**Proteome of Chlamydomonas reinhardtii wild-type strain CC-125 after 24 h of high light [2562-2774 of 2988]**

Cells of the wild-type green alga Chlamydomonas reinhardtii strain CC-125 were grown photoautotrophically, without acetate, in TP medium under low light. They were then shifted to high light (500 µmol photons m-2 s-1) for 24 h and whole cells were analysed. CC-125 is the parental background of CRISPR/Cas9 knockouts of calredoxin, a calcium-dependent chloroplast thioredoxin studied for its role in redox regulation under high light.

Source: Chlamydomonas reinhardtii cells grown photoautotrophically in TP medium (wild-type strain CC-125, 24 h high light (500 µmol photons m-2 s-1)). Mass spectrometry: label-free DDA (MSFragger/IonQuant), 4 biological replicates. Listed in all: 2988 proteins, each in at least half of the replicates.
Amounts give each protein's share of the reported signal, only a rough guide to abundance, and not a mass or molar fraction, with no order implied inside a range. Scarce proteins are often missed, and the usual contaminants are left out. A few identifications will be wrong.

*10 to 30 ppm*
Gene,Protein
ALD1,Aldehyde dehydrogenase___(1 of 1) 1.2.1.88 - L-glutamate gamma-semialdehyde dehydrogenase / Pyrroline-5-carboxylate dehydrogenase
AMYA1,"Alpha-amylase___(1 of 3) K01176 - alpha-amylase (E3.2.1.1, amyA, malS)"
ATR2,ATM/ATR-related phosphatidylinositol 3-kinase___(1 of 1) K08874 - transformation/transcription domain-associated protein (TRRAP)
CCB2,conserved protein required for cyt b6 assembly___(1 of 2) PF11152 - Protein of unknown function (DUF2930) (DUF2930)
CGL126,protein tyrosine kinase___(1 of 1) K08851 - TP53 regulating kinase and related kinases
CGL152,Conserved in the Green Lineage___(1 of 1) PTHR14859 - CALCOFLUOR WHITE HYPERSENSITIVE PROTEIN PRECURSOR
CGL34,Conserved in the Green Lineage___(1 of 4) PF11891 - Domain of unknown function (DUF3411) (DUF3411)
CGL42,Conserved in the Green Lineage___(1 of 6) PF09353 - Domain of unknown function (DUF1995) (DUF1995)
CHLRE_01g026650v5,(1 of 1) PTHR23293//PTHR23293:SF5 - FAD SYNTHETASE-RELATED FMN ADENYLYLTRANSFERASE // PHOSPHOADENOSINE PHOSPHOSULFATE REDUCTASE
CHLRE_01g037650v5,(1 of 1) PF16094 - Proteasome assembly chaperone 4 (PAC1)
CHLRE_01g044750v5,unknown protein//
CHLRE_01g052000v5,(1 of 1) PTHR13748:SF31 - COBW DOMAIN-CONTAINING PROTEIN 1
CHLRE_01g057061v5,(1 of 1) PF08167 - rRNA processing/ribosome biogenesis (RIX1)
CHLRE_02g083050v5,(1 of 19) PTHR24188 - ANKYRIN REPEAT PROTEIN
CHLRE_02g093300v5,(1 of 1) K12864 - beta-catenin-like protein 1 (CTNNBL1)
CHLRE_02g095077v5,"(1 of 2) PF00571//PF04134 - CBS domain (CBS) // Protein of unknown function, DUF393 (DUF393)"
CHLRE_02g095082v5,(1 of 4) PTHR11875 - TESTIS-SPECIFIC Y-ENCODED PROTEIN
CHLRE_02g109400v5,"(1 of 1) KOG1007 - WD repeat protein TSSC1, WD repeat superfamily"
CHLRE_02g110450v5,Proteasome-interacting thioredoxin___(1 of 2) PTHR12175 - AD039 HT014 THIOREDOXIN FAMILY TRP26
CHLRE_02g141500v5,unknown protein//
CHLRE_03g145107v5,(1 of 3) K10406 - kinesin family member C2/C3 (KIFC2_3)
CHLRE_03g160100v5,Serine aminopeptidase S33 domain-containing protein
CHLRE_03g173600v5,(1 of 2) KOG0001//KOG0005 - Ubiquitin and ubiquitin-like proteins // Ubiquitin-like protein
CHLRE_03g191850v5,Short-chain dehydrogenase/reductase___(1 of 1) 1.1.1.184//1.1.1.300
CHLRE_03g199983v5,(1 of 1) PTHR11668//PTHR11668:SF257 - SERINE/THREONINE PROTEIN PHOSPHATASE // SUBFAMILY NOT NAMED
CHLRE_04g221050v5,(1 of 3) PTHR12136 - STEROIDOGENIC ACUTE REGULATORY PROTEIN STAR
CHLRE_05g243150v5,Carbonic anhydrase-related protein___(1 of 1) PTHR34457:SF1 - EMBRYO DEFECTIVE 2410 PROTEIN
CHLRE_05g243451v5,(1 of 2) K06287 - septum formation protein (maf)
CHLRE_06g260600v5,Phosphoprotein phosphatase 2A regulatory subunit related___(1 of 2) K11583 - serine/threonine-protein phosphatase 2A regulatory subunit B'' (PPP2R3)
CHLRE_06g271850v5,(1 of 1) PTHR19211//PTHR19211:SF56 - ATP-BINDING TRANSPORT PROTEIN-RELATED // SUBFAMILY NOT NAMED
CHLRE_06g273250v5,"Glycerol-3-phosphate acyltransferase___(1 of 1) K13506 - glycerol-3-phosphate O-acyltransferase 3/4 (GPAT3_4, AGPAT9, AGPAT6)"
CHLRE_06g282900v5,"(1 of 1) K09288 - coiled-coil domain-containing protein 6 (CCDC6, PTC)"
CHLRE_06g283800v5,unknown protein//
CHLRE_06g292100v5,(1 of 1) PTHR30222 - SPERMIDINE/PUTRESCINE-BINDING PERIPLASMIC PROTEIN
CHLRE_06g309717v5,(1 of 1) PTHR12735//PTHR12735:SF22 - BOLA-LIKE PROTEIN-RELATED // SUBFAMILY NOT NAMED
CHLRE_07g313500v5,unknown protein//
CHLRE_07g322176v5,"(1 of 1) K03002 - DNA-directed RNA polymerase I subunit RPA2 (RPA2, POLR1B)"
CHLRE_07g325450v5,(1 of 1) KOG4650 - Predicted steroid reductase
CHLRE_07g332800v5,"(1 of 1) K14544 - U3 small nucleolar RNA-associated protein 22 (UTP22, NOL6)"
CHLRE_07g336050v5,(1 of 1) PTHR34284//PTHR34284:SF1 - FAMILY NOT NAMED // FG-GAP REPEAT-CONTAINING PROTEIN
CHLRE_07g336350v5,(1 of 1) PTHR24012//PTHR24012:SF432 - FAMILY NOT NAMED // HEPHAESTUS
CHLRE_07g336750v5,unknown protein//
CHLRE_08g372500v5,"(1 of 1) K11373 - elongator complex protein 1 (ELP1, IKI3, IKBKAP)"
CHLRE_08g377200v5,"SNF2-related DNA/RNA helicase___(1 of 1) K11643 - chromodomain-helicase-DNA-binding protein 4 (CHD4, MI2B)"
CHLRE_08g378250v5,S-adenosyl-L-methionine-dependent methyltransferase___(1 of 1) 2.1.1.85 - Protein-histidine N-methyltransferase / Protein methylase IV
CHLRE_09g386731v5,(1 of 2) K13095 - splicing factor 1 (SF1)
CHLRE_09g387700v5,(1 of 7) PTHR22916//PTHR22916:SF9 - GLYCOSYLTRANSFERASE // SUBFAMILY NOT NAMED
CHLRE_09g395880v5,unknown protein//
CHLRE_09g398808v5,(1 of 2) PF01465 - GRIP domain (GRIP)
CHLRE_09g400997v5,unknown protein//
CHLRE_09g401997v5,(1 of 1) 1.1.1.60 - 2-hydroxy-3-oxopropionate reductase / Tartronate semialdehyde reductase
CHLRE_09g402404v5,unknown protein//
CHLRE_09g415600v5,"(1 of 5) 3.2.1.3 - Glucan 1,4-alpha-glucosidase / Lysosomal alpha-glucosidase"
CHLRE_10g430000v5,unknown protein//
CHLRE_10g465850v5,(1 of 1) K12572 - PAB-dependent poly(A)-specific ribonuclease subunit 3 (PAN3)
CHLRE_11g467639v5,(1 of 1) PTHR22684:SF0 - TRANSCRIPTION FACTOR 25
CHLRE_11g467740v5,Methyltransferase domain-containing protein
CHLRE_11g475050v5,"(1 of 1) K17973 - N-terminal acetyltransferase B complex non-catalytic subunit (NAA25, MDM20)"
CHLRE_12g484500v5,(1 of 1) PTHR24193//PTHR24193:SF83 - ANKYRIN REPEAT PROTEIN // ANKYRIN REPEAT-CONTAINING PROTEIN
CHLRE_12g496200v5,Exportin-t___(1 of 1) K14288 - exportin-T (XPOT)
CHLRE_12g507700v5,(1 of 1) K12879 - THO complex subunit 2 (THOC2)
CHLRE_12g519450v5,(1 of 1) PTHR10219//PTHR10219:SF36 - GLYCOLIPID TRANSFER PROTEIN-RELATED // SUBFAMILY NOT NAMED
CHLRE_12g520300v5,unknown protein//
CHLRE_12g522800v5,unknown protein//
CHLRE_12g524600v5,(1 of 1) PTHR17630//PTHR17630:SF50 - DIENELACTONE HYDROLASE // SUBFAMILY NOT NAMED
CHLRE_12g548000v5,"(1 of 1) K14550 - U3 small nucleolar RNA-associated protein 10 (UTP10, HEATR1)"
CHLRE_12g560450v5,(1 of 36) PTHR18937 - STRUCTURAL MAINTENANCE OF CHROMOSOMES SMC FAMILY MEMBER
CHLRE_13g584200v5,Uncharacterized protein
CHLRE_13g587800v5,unknown protein//
CHLRE_13g589870v5,"(1 of 18) 3.1.4.17 - 3',5'-cyclic-nucleotide phosphodiesterase / Cyclic AMP phosphodiesterase"
CHLRE_14g618200v5,unknown protein//
CHLRE_14g628702v5,Proteasome activator Blm10 mid region domain-containing protein
CHLRE_14g630301v5,(1 of 3) PF01985 - CRS1 / YhbY (CRM) domain (CRS1_YhbY)
CHLRE_15g637282v5,unknown protein//
CHLRE_16g650500v5,(1 of 1) K06195 - ApaG protein (apaG)
CHLRE_16g653700v5,(1 of 1) PTHR10972:SF71 - OXYSTEROL-BINDING PROTEIN
CHLRE_16g655650v5,(1 of 2) PF07366 - SnoaL-like polyketide cyclase (SnoaL)
CHLRE_16g672050v5,(1 of 1) PTHR14097:SF7 - OXIDOREDUCTASE HTATIP2
CHLRE_16g672150v5,"(1 of 1) K13165 - splicing factor, arginine/serine-rich 12 (SFRS12)"
CHLRE_16g675850v5,"(1 of 1) K00249//K11729 - acyl-CoA dehydrogenase (ACADM, acd) // acyl-CoA dehydrogenase family member 10 (ACAD10)"
CHLRE_16g677700v5,(1 of 1) PTHR12084 - NUCLEAR PORE GLYCOPROTEIN P62-RELATED
CHLRE_16g678437v5,"(1 of 2) K15747 - beta-ring hydroxylase (LUT5, CYP97A3)"
CHLRE_16g689050v5,Acyl-CoA oxidase/dehydrogenase___(1 of 1) PTHR10909:SF250 - PEROXISOMAL ACYL-COENZYME A OXIDASE 2
CHLRE_17g701050v5,(1 of 1) PTHR13100:SF10 - CELL GROWTH-REGULATING NUCLEOLAR PROTEIN
CHLRE_17g707650v5,(1 of 4) PTHR24343//PTHR24343:SF167 - SERINE/THREONINE KINASE // SUBFAMILY NOT NAMED
CHLRE_17g737100v5,Meiosis-specific nuclear structural protein 1
CHLRE_17g739752v5,(1 of 1) PTHR23076:SF71 - CELL DIVISION PROTEIN ISOLOG
CHLRE_17g744897v5,Uncharacterized protein
CNX5,Molybdopterin cofactor sulfurase___(1 of 1) PTHR14237//PTHR14237:SF30 - MOLYBDOPTERIN COFACTOR SULFURASE MOSC // MITOCHONDRIAL AMIDOXIME-REDUCING COMPONENT 1
COG2,Component of oligomeric golgi complex___(1 of 1) PTHR12961 - CONSERVED OLIGOMERIC GOLGI COMPLEX COMPONENT 2
COG4,Component of oligomeric golgi complex___(1 of 1) PTHR24016:SF0 - CONSERVED OLIGOMERIC GOLGI COMPLEX SUBUNIT 4
COG6,Component of oligomeric golgi complex___(1 of 1) PTHR21506 - COMPONENT OF OLIGOMERIC GOLGI COMPLEX 6
COG7,Component of oligomeric golgi complex___(1 of 1) PTHR21443 - CONSERVED OLIGOMERIC GOLGI COMPLEX COMPONENT 7
COPZ2,Zeta2 subunit of COP-I complex___(1 of 1) PTHR11043:SF1 - F9L1.32 PROTEIN
COQ5A,"Ubiquinone/menaquinone biosynthesis methyltransferase___(1 of 1) K06127 - 2-methoxy-6-polyprenyl-1,4-benzoquinol methylase (COQ5)"
CPLD65,Conserved in the Plant Lineage and Diatoms___(1 of 1) 1.17.7.2 - 7-hydroxymethyl chlorophyll a reductase
Cre06.g252700.t1.2,"Splicing factor 3a, subunit 2___(1 of 1) K12826 - splicing factor 3A subunit 2 (SF3A2, SAP62)"
CSN2,"COP9 signalosome subunit___(1 of 1) K12176 - COP9 signalosome complex subunit 2 (COPS2, CSN2, TRIP15)"
CYN71,Cyclophilin___(1 of 1) K12736 - peptidylprolyl isomerase domain and WD repeat-containing protein 1
DBR1,RNA lariat debranching enzyme___(1 of 1) K18328 - lariat debranching enzyme
DHC9,"Axonemal inner arm dynein heavy chain, dynein c (monomeric)___(1 of 4) PTHR10676:SF242 - DYNEIN HEAVY CHAIN 3, AXONEMAL"
dnaaf10,Dynein axonemal assembly factor 10
DRC11,
EFG9,Putative organellar translation elongation factor/peptide-chain release factor___(1 of 1) PTHR23115:SF69 - PEPTIDE CHAIN RELEASE FACTOR 3
ERG6,"3-beta hydroxysteroid dehydrogenase/epimerase___(1 of 2) K07748 - sterol-4alpha-carboxylate 3-dehydrogenase (decarboxylating) (E1.1.1.170, NSDHL, ERG26)"
FAP182,Flagellar Associated Protein 182___(1 of 2) PTHR20899:SF1 - UPF0691 PROTEIN C9ORF116
FAP206,Flagellar Associated Protein 206___(1 of 1) PTHR21442:SF0 - UPF0704 PROTEIN C6ORF165
FAP21,Coiled-Coil Flagellar Associated Protein 21___(1 of 1) PTHR24343//PTHR24343:SF158 - SERINE/THREONINE KINASE // SUBFAMILY NOT NAMED
FAP235,Flagellar Associated Protein 235___(1 of 3) PF03703 - Bacterial PH domain (bPH_2)
FAP57,Uncharacterized protein
FAT1,"acyl carrier protein thioesterase, putative___(1 of 1) 3.1.2.14 - Oleoyl-[acyl-carrier-protein] hydrolase / S-acyl fatty acid synthase thioesterase"
FEN1,Flap endonuclease 1
HCD2,3-hydroxyacyl-CoA dehydrogenase___(1 of 1) 1.1.1.157 - 3-hydroxybutyryl-CoA dehydrogenase / BHBD
HEL3,DEAH box ATP-dependent RNA helicase___(1 of 1) K14805 - ATP-dependent RNA helicase DDX24/MAK5
HEL34,DEAD/DEAH box helicase___(1 of 1) PTHR24031//PTHR24031:SF301 - RNA HELICASE // ATP-DEPENDENT RNA HELICASE DDX18
HEL38,DEAD box ATP-dependent RNA helicase___(1 of 1) K13116 - ATP-dependent RNA helicase DDX41
HEL44,DEAD/DEAH box helicase___(1 of 1) K13181 - ATP-dependent RNA helicase DDX27
HEL56,DEAD box ATP-dependent RNA helicase___(1 of 1) K14810 - ATP-dependent RNA helicase DDX56/DBP9
HTA42,S-adenosyl-L-methionine-dependent methyltransferase___(1 of 1) 2.1.1.244 - Protein N-terminal methyltransferase
IFT20,Intraflagellar transport protein 20___(1 of 1) K16473 - intraflagellar transport protein 20 (IFT20)
IFT46,Intraflagellar transport protein 46
IFT54,Intraflagellar Transport Protein 54___(1 of 1) PTHR31363:SF0 - TRAF3-INTERACTING PROTEIN 1
MAPK8,Mitogen-Activated Protein Kinase___(1 of 1) K14512 - mitogen-activated protein kinase 6 (MPK6)
MCM3,Minichromosome maintenance protein___(1 of 1) K02541 - DNA replication licensing factor MCM3 (MCM3)
MCM5,"Minichromosome maintenance protein___(1 of 1) K02209 - DNA replication licensing factor MCM5 (MCM5, CDC46)"
MCP18,"Mitochondrial substrate carrier protein___(1 of 1) K15100 - solute carrier family 25 (mitochondrial citrate transporter), member 1 (SLC25A1, CTP)"
MCP6,"Mitochondrial substrate carrier protein___(1 of 1) K15121 - solute carrier family 25, member 44 (SLC25A44)"
NIS1,Nicastrin___(1 of 1) K06171 - nicastrin (NCSTN)
NSG10,dUTP diphosphatase___(1 of 1) 3.6.1.23 - dUTP diphosphatase / dUTPase
PAP3,"organellar tRNA CCA-nucleotidyl transferase, partial___(1 of 3) 2.7.7.72 - CCA tRNA nucleotidyltransferase / tRNA-nucleotidyltransferase"
PDAT1,Lecithin:cholesterol acyltransferase___(1 of 1) 2.3.1.158 - Phospholipid:diacylglycerol acyltransferase / PDAT
PHC3,Pherophorin-chlamydomonas homolog 3___(1 of 70) PF12499 - Pherophorin (DUF3707)
PLAP5,plastid lipid associated protein___(1 of 16) PF04755 - PAP_fibrillin (PAP_fibrillin)
PLAP8,Plastid lipid associated protein___(1 of 1) PF01476//PF04755 - LysM domain (LysM) // PAP_fibrillin (PAP_fibrillin)
PPR11,PentratricoPeptide Repeat protein
PRP17,"Nuclear pre-mRNA splicing factor, component of the spliceosome___(1 of 1) K12816 - pre-mRNA-processing factor 17 (CDC40, PRP17)"
RFC1,DNA replication factor C complex subunit 1___(1 of 1) K10754 - replication factor C subunit 1 (RFC1)
RNB2,chloroplast RNase II___(1 of 1) PTHR23355//PTHR23355:SF39 - RIBONUCLEASE // SUBFAMILY NOT NAMED
SBE4,Starch Branching Enzyme___(1 of 1) 3.2.1.141 - 4-alpha-D-((1->4)-alpha-D-glucano)trehalose trehalohydrolase / Maltooligosyl trehalose trehalohydrolase
SMP12,U1 small nuclear ribonucleoprotein___(1 of 1) K11093 - U1 small nuclear ribonucleoprotein 70kDa (SNRP70)
SNR7,"Regulatory R-SNARE protein, Tomsyn/Sro family (R.Reg)___(1 of 1) PTHR10241 - LETHAL 2 GIANT LARVAE PROTEIN"
SPP1B,Signal peptide peptidase___(1 of 1) PF00574//PF01343
SRP43,"43 kDa subunit of chloroplast signal recognition particle___(1 of 1) K12271 - signal recognition particle 43 kDa protein (SRP43, CAO)"
SRS8,Serine/arginine-rich pre-mRNA splicing factor___(1 of 1) K12897 - transformer-2 protein (TRA2)
SSA10,"cilia-sensing, structure and/or assembly___(1 of 1) PTHR10157//PTHR10157:SF27 - DOPAMINE BETA HYDROXYLASE RELATED // SUBFAMILY NOT NAMED"
SSA16,"cilia-sensing, structure and/or assembly___(1 of 1) K08292 - elongation factor 2 kinase (EEF2K)"
TEF13,Cyanobacterial aminoacyl-tRNA synthetase CAAD domain-containing protein
TIM9,Mitochondrial inner membrane translocase subunit___(1 of 1) K17777 - mitochondrial import inner membrane translocase subunit TIM9 (TIM9)
TPR4,"Tetratricopeptide-repeat protein protein___(1 of 1) PTHR23083//PTHR23083:SF443 - TETRATRICOPEPTIDE REPEAT PROTEIN, TPR // SUBFAMILY NOT NAMED"
UPF1,"UPF1-like RNA helicase, NMD protein___(1 of 1) PTHR10887:SF378 - REGULATOR OF NONSENSE TRANSCRIPTS 1 HOMOLOG"
VSP6,Hydroxyproline-rich cell wall glycoprotein___(1 of 7) PTHR11339//PTHR11339:SF290 - EXTRACELLULAR MATRIX GLYCOPROTEIN RELATED // PROTEIN T26A8.1
VTI2,"Intra-Golgi Qb-SNARE, Gos1/Gos28-family (Qb.II)___(1 of 1) K08495 - golgi SNAP receptor complex member 1 (GOSR1, GOS1)"
XYK1,Xylulose kinase___(1 of 1) 2.7.1.17 - Xylulokinase / Xylulose kinase
ycf3,Photosystem I assembly protein Ycf3

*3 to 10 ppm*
Gene,Protein name
ANK13,Uncharacterized protein
AP4E1,Epsilon4-Adaptin___(1 of 1) K12400 - AP-4 complex subunit epsilon-1 (AP4E1)
APT1,Acid phosphatase___(1 of 1) K01078 - acid phosphatase (E3.1.3.2)
BIO1,Diaminopelargonic acid synthase___(1 of 1) 2.6.1.62 - Adenosylmethionine--8-amino-7-oxononanoate transaminase / DAPA aminotransferase
CGL16,Conserved in the Green Lineage___(1 of 1) PF07063 - Domain of unknown function (DUF1338) (DUF1338)
CHLRE_01g022650v5,(1 of 1) 3.5.1.6 - Beta-ureidopropionase
CHLRE_02g073900v5,"(1 of 3) 1.13.11.69//1.13.11.70 - Carlactone synthase // All-trans-10'-apo-beta-carotenal 13,14-cleaving dioxygenase / Carotenoid cleavage dioxygenase 8"
CHLRE_02g091850v5,(1 of 1) 4.2.1.18 - Methylglutaconyl-CoA hydratase
CHLRE_02g113050v5,(1 of 2) PTHR23344:SF28 - GLYCEROPHOSPHODIESTER PHOSPHODIESTERASE 1
CHLRE_02g116500v5,Serine carboxypeptidase___(1 of 1) PTHR11802//PTHR11802:SF30 - SERINE PROTEASE FAMILY S10 SERINE CARBOXYPEPTIDASE // PROTEIN Y16B4A.2
CHLRE_03g146507v5,Serine palmitoyltransferase___(1 of 1) PTHR13693//PTHR13693:SF2 - CLASS II AMINOTRANSFERASE/8-AMINO-7-OXONONANOATE SYNTHASE // SERINE PALMITOYLTRANSFERASE 1
CHLRE_03g150700v5,(1 of 1) KOG1710//KOG4214 - MYND Zn-finger and ankyrin repeat protein // Myotrophin and similar proteins
CHLRE_03g172600v5,unknown protein//
CHLRE_03g176500v5,unknown protein//
CHLRE_03g178400v5,(1 of 96) PF01753 - MYND finger (zf-MYND)
CHLRE_03g185300v5,Galactokinase___(1 of 1) 2.7.1.46 - L-arabinokinase
CHLRE_05g246950v5,unknown protein//
CHLRE_06g278126v5,unknown protein//
CHLRE_06g283150v5,unknown protein//
CHLRE_06g309450v5,(1 of 1) 3.4.17.22 - Metallocarboxypeptidase D / Carboxypeptidase D
CHLRE_07g315100v5,(1 of 2) 1.5.4.1 - Pyrimidodiazepine synthase
CHLRE_07g326200v5,unknown protein//
CHLRE_08g379450v5,(1 of 1) K01190 - beta-galactosidase (lacZ)
CHLRE_09g386350v5,(1 of 2) K03145 - transcription elongation factor S-II (TFIIS)
CHLRE_09g393728v5,(1 of 3) K05302 - SET domain-containing protein 6 (SETD6)
CHLRE_09g396850v5,(1 of 4) 2.5.1.3 - Thiamine-phosphate diphosphorylase / TMP pyrophosphorylase
CHLRE_09g413750v5,Putative aminotransferase___(1 of 1) 2.6.1.48 - 5-aminovalerate transaminase / Delta-aminovalerate transaminase
CHLRE_10g463300v5,(1 of 1) PTHR31515//PTHR31515:SF0 - FAMILY NOT NAMED // TRANSMEMBRANE PROTEIN
CHLRE_12g511100v5,unknown protein//
CHLRE_13g565260v5,(1 of 1) PTHR10566//PTHR10566:SF83 - CHAPERONE-ACTIVITY OF BC1 COMPLEX CABC1 -RELATED // SUBFAMILY NOT NAMED
CHLRE_16g652900v5,"(1 of 16) KOG0131 - Splicing factor 3b, subunit 4"
CHLRE_16g676350v5,(1 of 1) PTHR23073//PTHR23073:SF37 - 26S PROTEASE REGULATORY SUBUNIT // SUBFAMILY NOT NAMED
CHLRE_16g680600v5,unknown protein//
CPLD27,coclaurine N-methyltransferase___(1 of 1) 2.1.1.140 - (S)-coclaurine-N-methyltransferase
CPR3,"Cysteine protease, transglutaminase-like___(1 of 2) PF01841 - Transglutaminase-like superfamily (Transglut_core)"
CWC22,Cwc22 pre-mRNA splicing factor___(1 of 1) K13100 - pre-mRNA-splicing factor CWC22 (CWC22)
DEG5,"Deg protease___(1 of 2) PTHR22939//PTHR22939:SF99 - SERINE PROTEASE FAMILY S1C HTRA-RELATED // PROTEASE DO-LIKE 8, CHLOROPLASTIC"
DOI1,outer arm dynein interacting protein___(1 of 12) KOG0266 - WD40 repeat-containing protein
DRC7,Nexin-dynein regulatory complex 7___(1 of 1) PTHR35249:SF1 - COILED-COIL DOMAIN-CONTAINING PROTEIN LOBO
EYE2,Eyespot assembly protein 2___(1 of 1) PTHR18929//PTHR18929:SF99 - PROTEIN DISULFIDE ISOMERASE // SUBFAMILY NOT NAMED
FAP138,Coiled-Coil Flagellar Associated Protein 138___(1 of 2) PTHR23241 - LATE EMBRYOGENESIS ABUNDANT PLANTS LEA-RELATED
FAP187,//unknown protein//
FAP56,Flagellar Associated Protein 56
FTSZ1,"Plastid division protein___(1 of 1) PTHR30314//PTHR30314:SF12 - CELL DIVISION PROTEIN FTSZ-RELATED // CELL DIVISION PROTEIN FTSZ HOMOLOG 1, CHLOROPLASTIC"
HEL5,"DEAD/DEAH-box helicase possibly plastid targeted___(1 of 1) KOG0947 - Cytoplasmic exosomal RNA helicase SKI2, DEAD-box superfamily"
HID1,3-hydroxyisobutyrate dehydrogenase___(1 of 1) 1.1.1.31 - 3-hydroxyisobutyrate dehydrogenase
HSD1,Homoserine dehydrogenase___(1 of 2) K12524 - bifunctional aspartokinase / homoserine dehydrogenase 1 (thrA)
HSLU2,Peptidase subunit of mitochondrial HslUV protease___(1 of 2) K03667 - ATP-dependent HslUV protease ATP-binding subunit HslU (hslU)
LSM7,U6 snRNA-associated Sm-like small nuclear riboprotein LSm7___(1 of 1) K12626 - U6 snRNA-associated Sm-like protein LSm7 (LSM7)
MRP4,"ABC transporter, multidrug resistance associated protein___(1 of 3) PTHR24223//PTHR24223:SF252 - FAMILY NOT NAMED // PROTEIN MRP-2"
MSC1,Mechanosensitive ion channel___(1 of 1) PTHR30221 - SMALL-CONDUCTANCE MECHANOSENSITIVE CHANNEL
NRX4,Nucleoredoxin___(1 of 3) K17609 - nucleoredoxin
PDC3,Pyruvate decarboxylase___(1 of 1) 4.1.1.1 - Pyruvate decarboxylase / Pyruvic decarboxylase
PF6,Flagellar central pair-associated protein___(1 of 1) K19090 - CRISPR-associated protein Cas5t (cas5t)
PKHD1,"Similar to Fibrocystin___(1 of 1) PTHR11915//PTHR11915:SF310 - SPECTRIN/FILAMIN RELATED CYTOSKELETAL PROTEIN // PICKLED EGGS, ISOFORM A"
SS4,"Soluble starch synthase___(1 of 2) PTHR12526:SF304 - STARCH SYNTHASE 4, CHLOROPLASTIC/AMYLOPLASTIC-RELATED"
SYP4,Trans-Golgi network Qa-SNARE protein___(1 of 1) K08489 - syntaxin 16 (STX16)
TGD1,Lipid transfer machine permease___(1 of 1) PTHR30188 - ABC TRANSPORTER PERMEASE PROTEIN-RELATED
VPS52,Subunit of GARP complex___(1 of 1) PTHR14190:SF7 - VACUOLAR PROTEIN SORTING-ASSOCIATED PROTEIN 52 HOMOLOG